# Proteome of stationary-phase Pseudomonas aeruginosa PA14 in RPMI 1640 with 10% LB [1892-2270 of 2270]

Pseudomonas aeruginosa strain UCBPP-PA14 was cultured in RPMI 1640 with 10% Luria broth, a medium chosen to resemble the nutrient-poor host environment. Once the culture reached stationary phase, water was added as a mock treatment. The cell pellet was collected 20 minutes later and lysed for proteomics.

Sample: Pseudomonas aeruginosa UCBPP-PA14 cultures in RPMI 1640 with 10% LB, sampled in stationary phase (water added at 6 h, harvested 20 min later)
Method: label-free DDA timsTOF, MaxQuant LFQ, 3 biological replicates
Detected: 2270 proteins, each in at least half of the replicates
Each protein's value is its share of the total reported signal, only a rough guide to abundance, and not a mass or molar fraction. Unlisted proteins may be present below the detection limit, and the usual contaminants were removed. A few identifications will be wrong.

PA14_51060 (Transcription elongation factor GreAB): 16 ppm, seen in 2 of 3; PA14_71250 (4-vinyl reductase 4VR domain-containing protein): 16 ppm; PA14_37320 (Putative outer membrane protein): 16 ppm; PA14_25590 (Putative hydrolase): 16 ppm; folk (2-amino-4-hydroxy-6-hydroxymethyldihydropteridine pyrophosphokinase): 16 ppm; PA14_68530 (Putative 3-hydroxyacyl-CoA dehydrogenase, NAD binding domain): 16 ppm; PA14_11480 (ABC transporter substrate-binding protein): 16 ppm; PA14_28880 (Uncharacterized protein): 16 ppm; PA14_36730 (Maltokinase): 16 ppm; PA14_68250 (Probable two-component response regulator): 16 ppm; rlmN (Dual-specificity RNA methyltransferase RlmN): 16 ppm; nuoI (NADH-quinone oxidoreductase subunit I): 16 ppm; rnt (Ribonuclease T): 16 ppm; apeB (Probable M18 family aminopeptidase 2): 16 ppm; PA14_69950 (Putative acetyl-CoA hydrolase/transferase): 16 ppm; PA14_07260 (Methyltransferase type 11 domain-containing protein): 16 ppm; truD (tRNA pseudouridine synthase D): 15 ppm; PA14_59130 (TIGR03761 family integrating conjugative element protein): 15 ppm; PA14_24260 (DUF2797 domain-containing protein): 15 ppm; truB (tRNA pseudouridine synthase B): 15 ppm; hemA (Glutamyl-tRNA reductase): 15 ppm; PA14_05580 (Nucleotide-diphospho-sugar transferase): 15 ppm; PA14_64490 (Rho termination factor-like N-terminal domain-containing protein): 15 ppm; PA14_30440 (Putative enzyme): 15 ppm; orfL (Putative group 1 glycosyl transferase): 15 ppm.
PA14_38370 (DUF3203 family protein): 15 ppm; pilE (Type 4 fimbrial biogenesis protein PilE): 15 ppm; dxs (1-deoxy-D-xylulose-5-phosphate synthase): 15 ppm; PA14_42860 (Bacteriohemerythrin): 15 ppm; PA14_63880 (Putative transcriptional regulator): 15 ppm; ppx (Exopolyphosphatase): 15 ppm; fixG (Putative iron-sulfur cluster-binding protein): 15 ppm; PA14_67975 (Putative outer membrane biogenesis protein): 15 ppm; yeaZ (t(6)A37 threonylcarbamoyladenosine biosynthesis protein TsaB): 15 ppm; moeB (Molybdopterin biosynthesis MoeB protein): 15 ppm; PA14_43130 (Putative aminotransferase): 15 ppm, seen in 2 of 3; PA14_20530 (Uncharacterized protein): 15 ppm; fhp (Flavohemoprotein): 15 ppm, seen in 2 of 3; PA14_67970 (Putative dehydrogenase): 15 ppm; yigN (Putative rhodanese-like domain protein): 15 ppm, seen in 2 of 3; PA14_63830 (Putative N-hydroxyarylamine O-acetyltransferase): 15 ppm; braF (Branched-chain amino acid transport protein BraF): 15 ppm; PA14_52130 (Chain-length determining protein): 15 ppm; PA14_65670 (Putative esterase): 15 ppm; moxR (Putative methanol dehydrogenase regulatory protein): 15 ppm; flgH (Flagellar L-ring protein): 14 ppm; pabB (Aminodeoxychorismate synthase): 14 ppm, seen in 2 of 3; PA14_43760 (Transporter substrate-binding domain-containing protein): 14 ppm; xdhB (Xanthine dehydrogenase): 14 ppm; dnaE (DNA polymerase III subunit alpha): 14 ppm.
betA (Oxygen-dependent choline dehydrogenase): 14 ppm; gltR (Two-component response regulator GltR): 14 ppm; PA14_42200 (RraB domain-containing protein): 14 ppm, seen in 2 of 3; yjbN (tRNA-dihydrouridine(20/20a) synthase): 14 ppm; PA14_19950 (YebG family protein): 14 ppm, seen in 2 of 3; PA14_04070 (DUF523 domain-containing protein): 14 ppm; PA14_20600 (DUF3313 domain-containing protein): 14 ppm; PA14_55080 (Exonuc_VII_L domain-containing protein): 14 ppm; PA14_02300 (Putative short-chain dehydrogenase): 14 ppm; PA14_65470 (HDOD domain-containing protein): 14 ppm; glgP (Alpha-1,4 glucan phosphorylase): 14 ppm; pilT (Twitching motility protein PilT): 14 ppm; PA14_02020 (Putative outer membrane porin): 14 ppm; PA14_51200 (ChsH2 C-terminal OB-fold domain-containing protein): 14 ppm; mexH (RND efflux membrane fusion protein): 14 ppm; holB (DNA polymerase III subunit delta): 14 ppm; bioD (ATP-dependent dethiobiotin synthetase BioD): 14 ppm; phaC1 (Poly(3-hydroxyalkanoic acid) synthase 1): 13 ppm; PA14_47240 (Putative transcriptional regulator): 13 ppm, seen in 2 of 3; PA14_24665 (THUMP domain-containing protein): 13 ppm; PA14_53400 (Probable oxidoreductase): 13 ppm; yicC (Putative alpha helix protein): 13 ppm; PA14_21180 (Putative 3-hydroxyisobutyrate dehydrogenase): 13 ppm; pqsL (Putative FAD-dependent monooxygenase): 13 ppm, seen in 2 of 3; PA14_40700 (YbaK/aminoacyl-tRNA synthetase-associated domain-containing protein): 13 ppm, seen in 2 of 3.
PA14_45150 (Putative transcriptional regulator): 13 ppm; hexR (Putative transcriptional regulator, RpiR family): 13 ppm; dacB (Putative D-alanyl-D-alanine carboxypeptidase): 13 ppm; PA14_19740 (Putative enoyl CoA-hydratase/isomerase family protein): 13 ppm; PA14_35720 (RHH_1 domain-containing protein): 13 ppm; PA14_49790 (Probable transcriptional regulator): 13 ppm; PA14_00130 (PilZ domain-containing protein): 13 ppm, seen in 2 of 3; PA14_34990 (Putative TonB-dependent receptor): 13 ppm; PA14_48860 (DNA-3-methyladenine glycosylase I): 13 ppm; PA14_68720 (Thioesterase domain-containing protein): 13 ppm, seen in 2 of 3; PA14_00360 (Putative glycine betaine/L-proline ABC transporter, periplasmic substrate-binding protein): 13 ppm; ponA (DD-transpeptidase): 13 ppm; PA14_28600 (DUF3509 domain-containing protein): 13 ppm, seen in 2 of 3; PA14_14230 (Putative periplasmic transport protein): 13 ppm; PA14_38050 (Uncharacterized protein): 13 ppm; rlmD (23S rRNA (uracil(1939)-C(5))-methyltransferase RlmD): 12 ppm; PA14_68390 (Putative hydrolase): 12 ppm; PA14_23670 (Putative bleomycin resistance protein): 12 ppm; PA14_28730 (Putative transcriptional regulator): 12 ppm; trkA (Trk system potassium uptake protein TrkA): 12 ppm; PA14_16330 (WG repeat-containing protein): 12 ppm; PA14_72700 (Putative N-formylglutamate amidohydrolase): 12 ppm, seen in 2 of 3; cadR (Putative transcriptional regulator CadR): 12 ppm; PA14_30390 (Putative sulphur reductase protein): 12 ppm, seen in 2 of 3; spuF (Spermidine/putrescine import ATP-binding protein PotA): 12 ppm.
lolB (Outer-membrane lipoprotein LolB): 12 ppm; PA14_39410 (Putative acetyltransferase): 12 ppm; PA14_04660 (Putative signal transduction histidine kinase): 12 ppm, seen in 2 of 3; rsmI (Ribosomal RNA small subunit methyltransferase I): 12 ppm; alkB (Putative alkylated DNA repair protein): 12 ppm, seen in 2 of 3; dxr (1-deoxy-D-xylulose 5-phosphate reductoisomerase): 12 ppm; dbpA (RNA helicase DbpA): 12 ppm; trhO (tRNA uridine(34) hydroxylase): 12 ppm; napA (Periplasmic nitrate reductase): 12 ppm; PA14_61590 (Putative sugar nucleotide epimerase): 12 ppm, seen in 2 of 3; PA14_49690 (Probable oxidoreductase): 11 ppm; PA14_45880 (Putative two-component response regulator): 11 ppm; PA14_09780 (VOC family protein): 11 ppm; phoB (Phosphate regulon transcriptional regulatory protein PhoB): 11 ppm, seen in 2 of 3; atsA (Arylsulfatase): 11 ppm, seen in 2 of 3; PA14_61300 (Putative methyl-accepting chemotaxis protein (MCP)): 11 ppm, seen in 2 of 3; PA14_48780 (Putative O-methyltransferase): 11 ppm, seen in 2 of 3; PA14_47000 (Putative oxidoreductase, FMN-binding): 11 ppm; mdaB (Putative NADPH specific quinone oxidoreductase): 11 ppm; potD (Polyamine ABC transporter protein): 11 ppm, seen in 2 of 3; fimX (Uncharacterized protein): 11 ppm; PA14_31430 (SrfA protein): 11 ppm, seen in 2 of 3; PA14_36550 (Biotin carboxylase): 11 ppm; PA14_53790 (Probable haloacid dehalogenase): 11 ppm; glnE (Bifunctional glutamine synthetase adenylyltransferase/adenylyl-removing enzyme): 11 ppm.
PA14_28630 (Putative hydrolase): 11 ppm; PA14_01730 (Polyphosphate kinase): 11 ppm; PA14_01470 (Putative transcriptional regulator): 11 ppm, seen in 2 of 3; PA14_68460 (Uncharacterized protein): 11 ppm; PA14_41730 (ATP-grasp domain-containing protein): 11 ppm; PA14_03190 (DUF2875 domain-containing protein): 11 ppm; PA14_45400 (Flagellar hook-length control protein-like C-terminal domain-containing protein): 11 ppm; ydgB (Oxidoreductase, short chain dehydrogenase/reductase): 11 ppm, seen in 2 of 3; PA14_18210 (Putative deoxyribonuclease, TatD family): 11 ppm; smpB (SsrA-binding protein): 11 ppm; PA14_40180 (Putative oxidoreductase subunit): 10 ppm; PA14_03370 (Zinc-ribbon domain-containing protein): 10 ppm, seen in 2 of 3; metQ-l (Putative ABC transporter, periplasmic binding protein): 10 ppm; PA14_07250 (Putative isomerase): 10 ppm, seen in 2 of 3; aroK (Shikimate kinase): 10 ppm, seen in 2 of 3; gbuA (Guanidinobutyrase): 10 ppm; PA14_24230 (Metallophos domain-containing protein): 9.9 ppm, seen in 2 of 3; PA14_12780 (Probable two-component response regulator): 9.9 ppm, seen in 2 of 3; PA14_01500 (Putative transcriptional regulator): 9.9 ppm; PA14_38140 (Putative glutamine synthetase): 9.8 ppm, seen in 2 of 3; mutL (DNA mismatch repair protein MutL): 9.8 ppm; PA14_53660 (DUF3396 domain-containing protein): 9.7 ppm; nirS (Nitrite reductase): 9.7 ppm; comL (Outer membrane protein assembly factor BamD): 9.7 ppm; PA14_51910 (Lipoprotein): 9.7 ppm.
PA14_56700 (Chromosome segregation ATPase): 9.7 ppm; queA (S-adenosylmethionine:tRNA ribosyltransferase-isomerase): 9.7 ppm, seen in 2 of 3; PA14_21070 (Putative MerR-family transcriptional regulator): 9.6 ppm, seen in 2 of 3; PA14_68810 (Putative adenylate cyclase): 9.5 ppm; glyA1 (Serine hydroxymethyltransferase): 9.5 ppm; queE (7-carboxy-7-deazaguanine synthase): 9.5 ppm, seen in 2 of 3; PA14_45090 (N-methyl-d-aspartate receptor nmdar2c subunit): 9.4 ppm, seen in 2 of 3; mfd (Transcription-repair-coupling factor): 9.4 ppm; PA14_41260 (Putative two-component response regulator): 9.4 ppm; PA14_56540 (Putative flavoprotein): 9.4 ppm; phoU (Phosphate-specific transport system accessory protein PhoU): 9.4 ppm; PA14_11580 (Putative racemase): 9.3 ppm; cysG (Siroheme synthase): 9.3 ppm; PA14_36650 (CBS domain-containing protein): 9.2 ppm, seen in 2 of 3; PA14_52020 (DUF2066 domain-containing protein): 9.1 ppm; PA14_50640 (Uncharacterized protein): 9.1 ppm, seen in 2 of 3; pvdP (PvdP): 9.1 ppm; glgB (1,4-alpha-glucan branching enzyme GlgB): 9 ppm; cmpX (Putative cytoplasmic membrane protein): 9 ppm, seen in 2 of 3; PA14_50320 (phosphoserine phosphatase): 9 ppm, seen in 2 of 3; phhA (Phe-4-monooxygenase): 8.9 ppm; yaaJ (Putative Na+/alanine symporter): 8.9 ppm, seen in 2 of 3; coq7 (3-demethoxyubiquinol 3-hydroxylase): 8.9 ppm, seen in 2 of 3; ubiH (2-octaprenyl-6-methoxyphenyl hydroxylase): 8.6 ppm, seen in 2 of 3; psrA (Transcriptional regulator PsrA): 8.6 ppm.
flgM (Anti-sigma-28 factor): 8.5 ppm; cumB (tRNA-specific adenosine deaminase): 8.5 ppm; yrbF (Putative ATP-binding component of ABC transporter): 8.4 ppm; PA14_40430 (Putative O-Methyltransferase): 8.4 ppm; rhlA (Rhamnosyltransferase chain A): 8.4 ppm; PA14_26570 (Putative transcriptional regulator): 8.3 ppm, seen in 2 of 3; PA14_27470 (Putative zinc carboxypeptidase): 8.3 ppm; PA14_30830 (Putative two-component response regulator): 8.1 ppm; rluA (Ribosomal large subunit pseudouridine synthase A): 8.1 ppm; coaC (Coenzyme A biosynthesis bifunctional protein CoaBC): 8.1 ppm; mutS (DNA mismatch repair protein MutS): 8 ppm, seen in 2 of 3; PA14_04590 (Phosphoesterase): 8 ppm, seen in 2 of 3; PA14_21940 (Alkaline phosphatase family protein): 7.9 ppm, seen in 2 of 3; rluC (Pseudouridine synthase): 7.9 ppm; PA14_59620 (DUF3218 domain-containing protein): 7.8 ppm, seen in 2 of 3; aroQ1 (3-dehydroquinate dehydratase): 7.8 ppm; fimL (Pilin biosynthetic protein): 7.7 ppm; str (Streptomycin 3-phosphotransferase): 7.5 ppm; PA14_01160 (Phage_base_V domain-containing protein): 7.5 ppm, seen in 2 of 3; PA14_26550 (Putative lipoprotein): 7.5 ppm; PA14_40240 (Putative ATP-binding/permease fusion ABC transporter): 7.5 ppm; hflX (GTPase HflX): 7.5 ppm; aldG (Putative oxidoreductase): 7.4 ppm, seen in 2 of 3; PA14_03130 (UbiD-like decarboxylase): 7.4 ppm; PA14_16550 (Putative transcriptional regulator, TetR family): 7.4 ppm, seen in 2 of 3.
mnmE (tRNA modification GTPase MnmE): 7.3 ppm, seen in 2 of 3; waaX (Putative lipopolysaccharide core biosynthesis protein): 7.3 ppm; PA14_62020 (Paraquat-inducible protein B-like protein): 7.3 ppm; srmB (Putative ATP-dependent RNA helicase): 7.3 ppm; PA14_52010 (DnaA regulatory inactivator Hda): 7.3 ppm; PA14_06480 (Putative hydrolase): 7.2 ppm; glsA (Glutaminase): 7.2 ppm; mexI (Probable RND efflux transporter): 7.2 ppm; putP (Sodium/proline symporter): 7 ppm, seen in 2 of 3; PA14_23890 (Putative DedD protein): 7 ppm, seen in 2 of 3; thiI (tRNA sulfurtransferase): 6.9 ppm, seen in 2 of 3; PA14_25520 (UPF0434 protein PA14_25520): 6.9 ppm, seen in 2 of 3; PA14_50330 (Methyltranfer_dom domain-containing protein): 6.9 ppm, seen in 2 of 3; dhs (Phospho-2-dehydro-3-deoxyheptonate aldolase): 6.8 ppm; ureB (Urease subunit beta): 6.8 ppm; pilU (Twitching motility protein PilU): 6.8 ppm; pstB (Phosphate import ATP-binding protein PstB): 6.8 ppm; PA14_58380 (Putative transcriptional regulator): 6.7 ppm; ampR (Transcriptional regulator AmpR): 6.7 ppm, seen in 2 of 3; motB (Chemotaxis protein MotB): 6.7 ppm; PA14_55290 (YbjN domain-containing protein): 6.7 ppm; ansA (L-asparaginase I): 6.6 ppm; dppD (Di/tripeptide transport ATP-binding protein DppD): 6.6 ppm, seen in 2 of 3; cca (Multifunctional CCA protein): 6.6 ppm; flgG (Flagellar basal-body rod protein FlgG): 6.6 ppm.
PA14_12540 (Pseudouridine synthase): 6.5 ppm; pilB (Type 4 fimbrial biogenesis protein PilB): 6.5 ppm, seen in 2 of 3; PA14_04510 (G domain-containing protein): 6.5 ppm, seen in 2 of 3; PA14_05400 (Probable methylesterase): 6.4 ppm; PA14_19310 (Putative transmembrane protein): 6.4 ppm, seen in 2 of 3; yhiI (Putative membrane fusion protein): 6.4 ppm; ybiI (Putative Zinc-finger containing protein): 6.3 ppm, seen in 2 of 3; aphA (Acetylpolyamine aminohydrolase): 6.3 ppm, seen in 2 of 3; PA14_22650 (Putative ABC-type uncharacterized transport system): 6.2 ppm, seen in 2 of 3; PA14_41880 (Universal stress protein): 6.2 ppm, seen in 2 of 3; PA14_03980 (Putative penicillin amidase): 6.2 ppm, seen in 2 of 3; PA14_40440 (Putative transcriptional regulator, LysR family): 6.2 ppm; PA14_16580 (Flavohemoglobin expression-modulating QEGLA motif protein): 6.2 ppm; lnt (Apolipoprotein N-acyltransferase): 6.1 ppm; sppA (Putative peptidase): 6.1 ppm, seen in 2 of 3; pncB1 (Nicotinate phosphoribosyltransferase): 6.1 ppm; PA14_46250 (Putative SAM-dependent methyltransferase): 6 ppm, seen in 2 of 3; yjaB (Putative acetyltransferase): 6 ppm, seen in 2 of 3; PA14_72470 (Putative cytochrome c-type protein): 6 ppm, seen in 2 of 3; PA14_71780 (Putative transcriptional regulator, RpiR family): 6 ppm; PA14_67010 (Putative methyl-accepting chemotaxis transducer): 5.9 ppm, seen in 2 of 3; PA14_61720 (Tetratricopeptide repeat protein): 5.9 ppm; PA14_40280 (Peptidase): 5.9 ppm; PA14_63240 (Putative transcriptional regulator): 5.9 ppm; prmB (50S ribosomal protein L3 glutamine methyltransferase): 5.8 ppm, seen in 2 of 3.
PA14_06460 (Putative hydrolase): 5.8 ppm; PA14_35470 (XRE family transcriptional regulator): 5.8 ppm; PA14_27200 (Protein-arginine rhamnosyltransferase): 5.8 ppm, seen in 2 of 3; PA14_53750 (Aminotransferase class V domain-containing protein): 5.7 ppm, seen in 2 of 3; phaJ3 (Putative (R)-specific enoyl-CoA hydratase): 5.7 ppm, seen in 2 of 3; lpxD (UDP-3-O-acylglucosamine N-acyltransferase): 5.6 ppm; PA14_43610 (Putative AMP-binding protein): 5.6 ppm; PA14_61190 (Putative hemolysin activation/secretion protein): 5.6 ppm; PA14_23590 (Putative transcriptional regulator): 5.5 ppm, seen in 2 of 3; PA14_01550 (Putative lipoprotein): 5.4 ppm; gluQ (Glutamyl-Q tRNA(Asp) synthetase): 5.4 ppm, seen in 2 of 3; PA14_58230 (DUF2135 domain-containing protein): 5.4 ppm; PA14_01020 (Type VI secretion system contractile sheath large subunit): 5.4 ppm, seen in 2 of 3; PA14_19380 (Putative transcriptional regulator): 5.4 ppm, seen in 2 of 3; PA14_51840 (Probable cold-shock protein): 5.3 ppm, seen in 2 of 3; PA14_35150 (Putative Zn-dependent alcohol dehydrogenase): 5.3 ppm; PA14_72850 (Putative glutamine synthetase): 5.2 ppm, seen in 2 of 3; hemH (Ferrochelatase): 5.2 ppm; miaB (tRNA-2-methylthio-N(6)-dimethylallyladenosine synthase): 5.1 ppm; PA14_30840 (Histidine kinase): 4.9 ppm; PA14_48400 (Uncharacterized protein): 4.8 ppm; PA14_46630 (Putative phenazine biosynthesis protein): 4.8 ppm, seen in 2 of 3; cynS (Cyanate hydratase): 4.8 ppm; PA14_18600 (Putative ABC transporter, ATP-binding protein): 4.8 ppm; opmQ (Putative outer membrane protein): 4.7 ppm.
uup (ATP-binding protein Uup): 4.7 ppm; PA14_11740 (Transporter substrate-binding domain-containing protein): 4.6 ppm, seen in 2 of 3; PA14_16020 (Bacteriophage N4 adsorption protein B): 4.6 ppm, seen in 2 of 3; rpoZ (DNA-directed RNA polymerase subunit omega): 4.6 ppm; trmD (tRNA (guanine-N(1)-)-methyltransferase): 4.6 ppm; fliH (Probable flagellar assembly protein): 4.6 ppm; PA14_00570 (Curli production assembly/transport component CsgG): 4.5 ppm, seen in 2 of 3; PA14_01940 (Putative RND efflux membrane fusion protein): 4.5 ppm, seen in 2 of 3; sohB (Putative protease): 4.5 ppm, seen in 2 of 3; PA14_50570 (Tetratricopeptide repeat protein): 4.4 ppm; PA14_26730 (Putative short-chain dehydrogenase): 4.4 ppm; dnaG (DNA primase): 4.3 ppm; PA14_01390 (Putative Sco1/SenC family protein): 4.3 ppm, seen in 2 of 3; PA14_42130 (Putative proteasome-type protease): 4.3 ppm, seen in 2 of 3; PA14_50620 (DUF488 domain-containing protein): 4.2 ppm, seen in 2 of 3; PA14_36560 (DUF3509 domain-containing protein): 4.1 ppm, seen in 2 of 3; pdxJ (Pyridoxine 5'-phosphate synthase): 4.1 ppm; dnaX (DNA polymerase III subunit gamma/tau): 4.1 ppm, seen in 2 of 3; PA14_12860 (Nitroreductase domain-containing protein): 4.1 ppm; xcpP (Secretion protein XcpP): 4 ppm, seen in 2 of 3; PA14_37200 (ATPase): 4 ppm, seen in 2 of 3; arsC (Protein-tyrosine-phosphatase): 3.9 ppm, seen in 2 of 3; PA14_66350 (Putative acyl-CoA dehydrogenase): 3.9 ppm, seen in 2 of 3; pcrV (Type III secretion protein PcrV): 3.9 ppm; pac (Putative penicillin amidase): 3.8 ppm, seen in 2 of 3.
pbpG (D-alanyl-D-alanine-endopeptidase): 3.7 ppm; dhT (Dihydropyrimidinase): 3.7 ppm, seen in 2 of 3; PA14_46290 (Putative transcriptional regulator, TetR family): 3.7 ppm, seen in 2 of 3; fabI (Enoyl-[acyl-carrier-protein] reductase): 3.7 ppm, seen in 2 of 3; sndH (L-sorbosone dehydrogenase): 3.6 ppm, seen in 2 of 3; PA14_27150 (Putative ABC transporter, ATP-binding protein): 3.6 ppm; ycaL (Putative putative Zn-dependent protease with chaperone function): 3.6 ppm; speB1 (Agmatinase): 3.6 ppm; PA14_28460 (DUF2789 domain-containing protein): 3.5 ppm, seen in 2 of 3; yhhW (Putative pirin protein): 3.5 ppm, seen in 2 of 3; PA14_10700 (Putative bacteriophytochrome): 3.5 ppm, seen in 2 of 3; hpaG1 (Putative 4-hydroxyphenylacetate degradation bifunctional isomerase): 3.5 ppm; htpX (Protease HtpX): 3.4 ppm, seen in 2 of 3; cobT (Nicotinate-nucleotide--dimethylbenzimidazole phosphoribosyltransferase): 3.4 ppm, seen in 2 of 3; PA14_34230 (Putative ATPase): 3.4 ppm, seen in 2 of 3; PA14_40230 (Putative secretion protein): 3.4 ppm; PA14_69040 (5-formyltetrahydrofolate cyclo-ligase): 3.4 ppm, seen in 2 of 3; PA14_22270 (Possible recombinase): 3.4 ppm, seen in 2 of 3; aprD (Alkaline protease secretion protein AprD): 3.3 ppm; bglX (Periplasmic beta-glucosidase): 3.3 ppm; uvrB (UvrABC system protein B): 3.2 ppm, seen in 2 of 3; PA14_61280 (Putative epimerase): 3.2 ppm; omlA (Outer membrane protein assembly factor BamE): 3.2 ppm; hcnC (Hydrogen cyanide synthase HcnC): 3.1 ppm, seen in 2 of 3; PA14_17580 (Xylulose 5-phosphate/Fructose 6-phosphate phosphoketolase N-terminal domain-containing protein): 3 ppm.
rpmI (Large ribosomal subunit protein bL35): 3 ppm, seen in 2 of 3; PA14_30990 (Transmembrane anchor protein): 3 ppm, seen in 2 of 3; PA14_47490 (Putative enzyme): 3 ppm, seen in 2 of 3; PA14_03265 (DUF4194 domain-containing protein): 3 ppm, seen in 2 of 3; PA14_47610 (Putative transcriptional regulator): 2.9 ppm, seen in 2 of 3; exoU (ExoU): 2.9 ppm; PA14_26750 (DUF1446 domain-containing protein): 2.8 ppm, seen in 2 of 3; ccmA (Cytochrome c biogenesis ATP-binding export protein CcmA): 2.8 ppm, seen in 2 of 3; pdhR (Putative transcriptional regulator, GntR family): 2.7 ppm, seen in 2 of 3; PA14_61990 (Chromosome partitioning protein ParA): 2.6 ppm; PA14_23950 (Putative short-chain dehydrogenase): 2.6 ppm, seen in 2 of 3; PA14_46750 (Exo-alpha-sialidase): 2.6 ppm, seen in 2 of 3; PA14_49930 (S1 motif domain-containing protein): 2.6 ppm; PA14_04690 (Multidrug transporter): 2.5 ppm, seen in 2 of 3; PA14_67790 (Putative membrane-bound metallopeptidase): 2.5 ppm; kynA (Tryptophan 2,3-dioxygenase): 2.4 ppm, seen in 2 of 3; hmuV (Hemin import ATP-binding protein HmuV): 2.3 ppm, seen in 2 of 3; deaD (ATP-dependent RNA helicase DeaD): 2.3 ppm; PA14_15830 (Putative transcriptional regulator, GntR family): 2.2 ppm; PA14_33600 (Putative iron-regulated membrane protein): 2.2 ppm, seen in 2 of 3; thiC (Phosphomethylpyrimidine synthase): 2.2 ppm; PA14_04160 (Putatitve transcriptional regulator): 2.1 ppm, seen in 2 of 3; cmoA (Carboxy-S-adenosyl-L-methionine synthase): 2 ppm; PA14_00680 (Putative transcriptional regulator, LysR family): 2 ppm, seen in 2 of 3; guaD (Guanine deaminase): 2 ppm, seen in 2 of 3.
yajC (Sec translocon accessory complex subunit YajC): 1.9 ppm, seen in 2 of 3; PA14_04640 (Putative SAM-dependent methyltransferase): 1.9 ppm; PA14_15620 (Possible dehydrogenase): 1.9 ppm, seen in 2 of 3; PA14_43030 (Type VI secretion system contractile sheath large subunit): 1.8 ppm; PA14_49640 (Probable transcriptional regulator): 1.8 ppm, seen in 2 of 3; popB (Translocator protein PopB): 1.8 ppm, seen in 2 of 3; fumA (Fumarate hydratase class I): 1.7 ppm; PA14_72690 (Putative glutamine synthetase): 1.7 ppm, seen in 2 of 3; PA14_25140 (Uncharacterized protein): 1.6 ppm, seen in 2 of 3; PA14_45830 (Putative flagellar hook-length control protein FliK): 1.6 ppm; PA14_69340 (Putative ATP-binding component of ABC transporter): 1.4 ppm, seen in 2 of 3; dppF (Di/tripeptide transport ATP-binding protein DppF): 1.3 ppm, seen in 2 of 3; exbD (Putative biopolymer transport protein): 1.3 ppm, seen in 2 of 3; PA14_16610 (Putative lipoprotein): 1.3 ppm, seen in 2 of 3; PA14_23700 (Transcriptional regulator, LysR family): 1.3 ppm, seen in 2 of 3; nosZ (Nitrous-oxide reductase): 1.3 ppm; PA14_55900 (Putative pilus assembly protein): 1.3 ppm, seen in 2 of 3; fdnG (Formate dehydrogenase-O, major subunit): 1.3 ppm; ygiM (Putative SH3 domain protein): 1.3 ppm, seen in 2 of 3; PA14_38500 (Putative transcriptional regulator, IclR family): 1.2 ppm, seen in 2 of 3; narG (Nitrate reductase (quinone)): 1.2 ppm, seen in 2 of 3; kguD (2-ketogluconate 6-phosphate reductase): 1.2 ppm, seen in 2 of 3; tex (Putative transcriptional accessory protein): 0.98 ppm; PA14_56810 (Putative lemA-like protein): 0.97 ppm, seen in 2 of 3; PA14_24600 (Putative carboxypeptidase): 0.86 ppm, seen in 2 of 3.
pcrH (Regulatory protein PcrH): 0.85 ppm, seen in 2 of 3; pxpA (5-oxoprolinase subunit A): 0.77 ppm; PA14_64520 (Putative bacterioferritin): 0.57 ppm, seen in 2 of 3; gnd (Gluconate dehydrogenase): 0.19 ppm, seen in 2 of 3.